## Pentatricopeptide repeat (PPR) superfamily protein (At5g24060) in Arabidopsis thaliana

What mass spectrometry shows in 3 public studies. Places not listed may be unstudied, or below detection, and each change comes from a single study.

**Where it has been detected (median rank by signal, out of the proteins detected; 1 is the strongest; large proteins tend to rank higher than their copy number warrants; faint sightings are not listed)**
• seedling: rank 3200 of 5800 (1 study)

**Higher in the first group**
• 24 h white light vs 0 h (etiolated) — whole seedlings of Arabidopsis thaliana Col-0 grown 3 days in the dark — 2.7× (n=3)
• 48 h white light vs 0 h (etiolated) — whole seedlings of Arabidopsis thaliana Col-0 grown 3 days in the dark — 3.4× (n=3)
• 72 h white light vs 0 h (etiolated) — whole seedlings of Arabidopsis thaliana Col-0 grown 3 days in the dark — 2.4× (n=3)
• 96 h white light vs 0 h (etiolated) — whole seedlings of Arabidopsis thaliana Col-0 grown 3 days in the dark — 2.1× (n=3)

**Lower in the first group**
• carbon starvation vs control with carbon — Arabidopsis thaliana Col-0 plants — 5.9× (n=4)
• carbon starvation vs control with carbon, in atg5 knockout — Arabidopsis thaliana plants — 4.8× (n=4)
• carbon starvation vs control with carbon, in atg7 knockout — Arabidopsis thaliana plants — 3.3× (n=4)
• nitrogen starvation vs control with nitrogen, in atg7 knockout — Arabidopsis thaliana plants — quantified only in atg7 control (n=4); this study has 2 more such comparisons